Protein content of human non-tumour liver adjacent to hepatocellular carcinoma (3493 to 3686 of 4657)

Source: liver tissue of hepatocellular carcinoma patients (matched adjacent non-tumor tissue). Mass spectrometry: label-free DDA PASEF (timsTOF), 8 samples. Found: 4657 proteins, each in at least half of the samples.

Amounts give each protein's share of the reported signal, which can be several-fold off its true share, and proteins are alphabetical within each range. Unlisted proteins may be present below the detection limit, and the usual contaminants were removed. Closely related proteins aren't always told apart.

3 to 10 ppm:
symbol	accession	description
AARS2	Q5JTZ9	Alanine--tRNA ligase, mitochondrial
AASDHPPT	Q9NRN7	L-aminoadipate-semialdehyde dehydrogenase-phosphopantetheinyl transferase
ABCF3	Q9NUQ8	ATP-binding cassette sub-family F member 3
ACSL6	Q9UKU0	Long-chain-fatty-acid--CoA ligase 6
ADA2	Q9NZK5	Adenosine deaminase 2
ADISSP	Q9GZN8	Adipose-secreted signaling protein
AIFM2	Q9BRQ8	Ferroptosis suppressor protein 1
AKAP13	Q12802	A-kinase anchor protein 13
ALAS1	P13196	5-aminolevulinate synthase, non-specific, mitochondrial
ALG12	Q9BV10	Dol-P-Man:Man(7)GlcNAc(2)-PP-Dol alpha-1,6-mannosyltransferase
AMDHD2	Q9Y303	N-acetylglucosamine-6-phosphate deacetylase
ANGPTL6	Q8NI99	Angiopoietin-related protein 6
ANKRD44	Q8N8A2	Serine/threonine-protein phosphatase 6 regulatory ankyrin repeat subunit B
ANO1	Q5XXA6	Anoctamin-1
AP3S1	Q92572	AP-3 complex subunit sigma-1
APP	P05067	Amyloid-beta precursor protein
ARFGAP1	Q8N6T3	ADP-ribosylation factor GTPase-activating protein 1
ARHGAP4	P98171	Rho GTPase-activating protein 4
ARMC8	Q8IUR7	Armadillo repeat-containing protein 8
ARSB	P15848	Arylsulfatase B
ATP1B3	P54709	Sodium/potassium-transporting ATPase subunit beta-3
ATP6AP1	Q15904	V-type proton ATPase subunit S1
ATXN2	Q99700	Ataxin-2
BABAM1	Q9NWV8	BRISC and BRCA1-A complex member 1
BABAM2	Q9NXR7	BRISC and BRCA1-A complex member 2
C1RL	Q9NZP8	Complement C1r subcomponent-like protein
CCDC90B	Q9GZT6	Coiled-coil domain-containing protein 90B, mitochondrial
CEMIP2	Q9UHN6	Cell surface hyaluronidase CEMIP2
CMA1	P23946	Chymase
CMC2	Q9NRP2	COX assembly mitochondrial protein 2 homolog
CNOT3	O75175	CCR4-NOT transcription complex subunit 3
COG4	Q9H9E3	Conserved oligomeric Golgi complex subunit 4
COPZ2	Q9P299	Coatomer subunit zeta-2
CORO2B	Q9UQ03	Coronin-2B
COX15	Q7KZN9	Heme A synthase COX15
CPSF1	Q10570	Cleavage and polyadenylation specificity factor subunit 1
CPSF3	Q9UKF6	Cleavage and polyadenylation specificity factor subunit 3
CRIP1	P50238	Cysteine-rich protein 1
CSNK1A1	P48729	Casein kinase I isoform alpha
CSTF1	Q05048	Cleavage stimulation factor subunit 1
CSTF3	Q12996	Cleavage stimulation factor subunit 3
CTNNA2	P26232	Catenin alpha-2
CYFIP2	Q96F07	Cytoplasmic FMR1-interacting protein 2
CYRIA	Q9H0Q0	CYFIP-related Rac1 interactor A
DIP2B	Q9P265	Disco-interacting protein 2 homolog B
DNAJC25	Q9H1X3	DnaJ homolog subfamily C member 25
ECSIT	Q9BQ95	Evolutionarily conserved signaling intermediate in Toll pathway, mitochondrial
EEF1AKMT2	Q5JPI9	EEF1A lysine methyltransferase 2
EMC4	Q5J8M3	ER membrane protein complex subunit 4
EML3	Q32P44	Echinoderm microtubule-associated protein-like 3
EPDR1	Q9UM22	Mammalian ependymin-related protein 1
EXOC8	Q8IYI6	Exocyst complex component 8
F11	P03951	Coagulation factor XI
FAF1	Q9UNN5	FAS-associated factor 1
FAM234A	Q9H0X4	Protein FAM234A
FARP2	O94887	FERM, ARHGEF and pleckstrin domain-containing protein 2
FKBP10	Q96AY3	Peptidyl-prolyl cis-trans isomerase FKBP10
FMNL1	O95466	Formin-like protein 1
GBP2	P32456	Guanylate-binding protein 2
GCK	P35557	Hexokinase-4
GET4	Q7L5D6	Golgi to ER traffic protein 4 homolog
GOLM1	Q8NBJ4	Golgi membrane protein 1
GON7	Q9BXV9	EKC/KEOPS complex subunit GON7
GOSR2	O14653	Golgi SNAP receptor complex member 2
GPD1L	Q8N335	Glycerol-3-phosphate dehydrogenase 1-like protein
GRK2	P25098	Beta-adrenergic receptor kinase 1
GSDME	O60443	Gasdermin-E
GTPBP1	O00178	GTP-binding protein 1
GXYLT1	Q4G148	Glucoside xylosyltransferase 1
HDGFL2	Q7Z4V5	Hepatoma-derived growth factor-related protein 2
HECTD1	Q9ULT8	E3 ubiquitin-protein ligase HECTD1
HPR	P00739	Haptoglobin-related protein
HSBP1	O75506	Heat shock factor-binding protein 1
IGHV1-2	P23083	Immunoglobulin heavy variable 1-2
IGHV3-49	A0A0A0MS15	Immunoglobulin heavy variable 3-49
IGLV3-19	P01714	Immunoglobulin lambda variable 3-19
IGLV3-25	P01717	Immunoglobulin lambda variable 3-25
ITFG1	Q8TB96	T-cell immunomodulatory protein
KYAT1	Q16773	Kynurenine--oxoglutarate transaminase 1
LARP7	Q4G0J3	La-related protein 7
LGALSL	Q3ZCW2	Galectin-related protein
LMBRD1	Q9NUN5	Lysosomal cobalamin transport escort protein LMBD1
LNPEP	Q9UIQ6	Leucyl-cystinyl aminopeptidase
LRATD2	Q96KN1	Protein LRATD2
LRRFIP2	Q9Y608	Leucine-rich repeat flightless-interacting protein 2
LZTFL1	Q9NQ48	Leucine zipper transcription factor-like protein 1
MACROH2A2	Q9P0M6	Core histone macro-H2A.2
MAP2K4	P45985	Dual specificity mitogen-activated protein kinase kinase 4
MCM6	Q14566	DNA replication licensing factor MCM6
MECP2	P51608	Methyl-CpG-binding protein 2
MLST8	Q9BVC4	Target of rapamycin complex subunit LST8
MOCS3	O95396	Adenylyltransferase and sulfurtransferase MOCS3
MPZL1	O95297	Myelin protein zero-like protein 1
MRPL11	Q9Y3B7	Large ribosomal subunit protein uL11m
MRPL39	Q9NYK5	Large ribosomal subunit protein mL39
MRPS18B	Q9Y676	Small ribosomal subunit protein mS40
MRPS25	P82663	Small ribosomal subunit protein mS25
MRPS31	Q92665	Small ribosomal subunit protein mS31
MRPS35	P82673	Small ribosomal subunit protein mS35
MRPS9	P82933	Small ribosomal subunit protein uS9m
MRTO4	Q9UKD2	mRNA turnover protein 4 homolog
MSH2	P43246	DNA mismatch repair protein Msh2
MT1F	P04733	Metallothionein-1F
MTSS1	O43312	Protein MTSS 1
NDRG3	Q9UGV2	Protein NDRG3
NDUFAF4	Q9P032	NADH dehydrogenase [ubiquinone] 1 alpha subcomplex assembly factor 4
NDUFAF7	Q7L592	Protein arginine methyltransferase NDUFAF7, mitochondrial
NEK7	Q8TDX7	Serine/threonine-protein kinase Nek7
NEO1	Q92859	Neogenin
NT5C3A	Q9H0P0	Cytosolic 5'-nucleotidase 3A
NUDCD2	Q8WVJ2	NudC domain-containing protein 2
NUDT16L1	Q9BRJ7	Tudor-interacting repair regulator protein
NUP43	Q8NFH3	Nucleoporin Nup43
PAK1	Q13153	Serine/threonine-protein kinase PAK 1
PALS2	Q9NZW5	Protein PALS2
PARS2	Q7L3T8	Probable proline--tRNA ligase, mitochondrial
PELP1	Q8IZL8	Proline-, glutamic acid- and leucine-rich protein 1
PIGR	P01833	Polymeric immunoglobulin receptor
PIGT	Q969N2	GPI-anchor transamidase component PIGT
PIK3C3	Q8NEB9	Phosphatidylinositol 3-kinase catalytic subunit type 3
PLCB3	Q01970	1-phosphatidylinositol 4,5-bisphosphate phosphodiesterase beta-3
PLEKHO2	Q8TD55	Pleckstrin homology domain-containing family O member 2
PLOD2	O00469	Procollagen-lysine,2-oxoglutarate 5-dioxygenase 2
PPP1R2B	Q6NXS1	Protein phosphatase inhibitor 2 family member B
PPP1R8	Q12972	Nuclear inhibitor of protein phosphatase 1
PRP4K	Q13523	Serine/threonine-protein kinase PRP4 homolog
PSIP1	O75475	PC4 and SFRS1-interacting protein
QRSL1	Q9H0R6	Glutamyl-tRNA(Gln) amidotransferase subunit A, mitochondrial
QSOX2	Q6ZRP7	Sulfhydryl oxidase 2
RAB31	Q13636	Ras-related protein Rab-31
RABL3	Q5HYI8	Rab-like protein 3
RCC1L	Q96I51	RCC1-like G exchanging factor-like protein
RELCH	Q9P260	RAB11-binding protein RELCH
RFC1	P35251	Replication factor C subunit 1
RHEB	Q15382	GTP-binding protein Rheb
RPAP3	Q9H6T3	RNA polymerase II-associated protein 3
RPE	Q96AT9	Ribulose-phosphate 3-epimerase
RPS29	P62273	Small ribosomal subunit protein uS14
S100P	P25815	Protein S100-P
SARAF	Q96BY9	Store-operated calcium entry-associated regulatory factor
SCFD2	Q8WU76	Sec1 family domain-containing protein 2
SEPTIN4	O43236	Septin-4
SF3B4	Q15427	Splicing factor 3B subunit 4
SIGLEC7	Q9Y286	Sialic acid-binding Ig-like lectin 7
SLC13A5	Q86YT5	Na(+)/citrate cotransporter
SLC25A17	O43808	Peroxisomal membrane protein PMP34
SLC29A1	Q99808	Equilibrative nucleoside transporter 1
SLC35A4	L0R6Q1	SLC35A4 upstream open reading frame protein
SLC44A1	Q8WWI5	Choline transporter-like protein 1
SLMAP	Q14BN4	Sarcolemmal membrane-associated protein
SMAD4	Q13485	Mothers against decapentaplegic homolog 4
SMAP	O00193	Small acidic protein
SNCG	O76070	Gamma-synuclein
SPTLC1	O15269	Serine palmitoyltransferase 1
SRPK1	Q96SB4	SRSF protein kinase 1
SRRM1	Q8IYB3	Serine/arginine repetitive matrix protein 1
SRXN1	Q9BYN0	Sulfiredoxin-1
STK4	Q13043	Serine/threonine-protein kinase 4
STMN1	P16949	Stathmin
STX8	Q9UNK0	Syntaxin-8
SUMF1	Q8NBK3	Formylglycine-generating enzyme
SYNPO	Q8N3V7	Synaptopodin
SYNPO2	Q9UMS6	Synaptopodin-2
TAPT1	Q6NXT6	Transmembrane anterior posterior transformation protein 1 homolog
TBL3	Q12788	Transducin beta-like protein 3
TFB2M	Q9H5Q4	Dimethyladenosine transferase 2, mitochondrial
TGOLN2	O43493	Trans-Golgi network integral membrane protein 2
TIGAR	Q9NQ88	Fructose-2,6-bisphosphatase TIGAR
TMEM220	Q6QAJ8	Transmembrane protein 220
TMOD1	P28289	Tropomodulin-1
TNFAIP2	Q03169	Tumor necrosis factor alpha-induced protein 2
TPRKB	Q9Y3C4	EKC/KEOPS complex subunit TPRKB
TRAPPC1	Q9Y5R8	Trafficking protein particle complex subunit 1
TRAPPC11	Q7Z392	Trafficking protein particle complex subunit 11
TRIM55	Q9BYV6	Tripartite motif-containing protein 55
TRIP4	Q15650	Activating signal cointegrator 1
UACA	Q9BZF9	Uveal autoantigen with coiled-coil domains and ankyrin repeats
UBAP2L	Q14157	Ubiquitin-associated protein 2-like
UBE2J1	Q9Y385	Ubiquitin-conjugating enzyme E2 J1
UBTF	P17480	Nucleolar transcription factor 1
UBXN6	Q9BZV1	UBX domain-containing protein 6
USE1	Q9NZ43	Vesicle transport protein USE1
VAMP5	O95183	Vesicle-associated membrane protein 5
VPS16	Q9H269	Vacuolar protein sorting-associated protein 16 homolog
VPS50	Q96JG6	Syndetin
VSIG4	Q9Y279	V-set and immunoglobulin domain-containing protein 4
WASH3P	C4AMC7	Putative WAS protein family homolog 3
WBP11	Q9Y2W2	WW domain-binding protein 11
WDR13	Q9H1Z4	WD repeat-containing protein 13
WDR26	Q9H7D7	WD repeat-containing protein 26
YLPM1	P49750	YLP motif-containing protein 1
ZFPL1	O95159	Zinc finger protein-like 1
ZNF638	Q14966	Zinc finger protein 638
ZPR1	O75312	Zinc finger protein ZPR1